LOC100784319 (adenylate kinase) in Glycine max

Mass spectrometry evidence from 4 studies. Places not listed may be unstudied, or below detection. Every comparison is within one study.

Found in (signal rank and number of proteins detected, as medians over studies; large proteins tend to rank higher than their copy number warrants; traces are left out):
- leaf | rank 960 of 7200 (1 study)
- seed | rank 1800 of 3500 (1 study)
- alternative protein food | rank 2700 of 4300 (1 study)
- root | rank 3000 of 5500 (1 study)